# Amino acids and biogenic amines in the gut of experienced versus new forager honeybee workers (Apis mellifera)

Worker honeybees switch from tasks inside the hive to foraging as they age, and their gut microbiota and metabolism change along the way. Guts were dissected from frozen workers with the honey crop, sting apparatus and venom sac removed, and pooled into samples from three hives. Foragers were collected either one to two days after they began foraging (new foragers) or at least four days after (experienced foragers). Twenty amino acids and several biogenic amines were quantified by targeted LC-MS/MS after phenyl isothiocyanate derivatization.

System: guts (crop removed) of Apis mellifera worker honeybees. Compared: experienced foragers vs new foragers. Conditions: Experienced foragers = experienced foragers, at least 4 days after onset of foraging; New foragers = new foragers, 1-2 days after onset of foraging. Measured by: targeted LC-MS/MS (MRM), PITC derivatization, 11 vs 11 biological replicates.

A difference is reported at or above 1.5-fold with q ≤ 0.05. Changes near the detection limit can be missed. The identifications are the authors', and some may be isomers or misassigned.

Of 23 compounds compared, none was higher and 2 lower in “Experienced foragers” than in “New foragers”.

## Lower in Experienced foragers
Metabolite	Fold	Replicates agreeing
GABA	3.9-fold	10/11
Tryptophan	1.9-fold	10/11

Two of the measured compounds pass the test, both lower in experienced foragers: GABA, an inhibitory signalling molecule that some gut bacteria also produce, and tryptophan, the precursor of serotonin and kynurenine. Each sample is a pool of several workers, and the pools come from three hives, with one hive contributing few forager samples.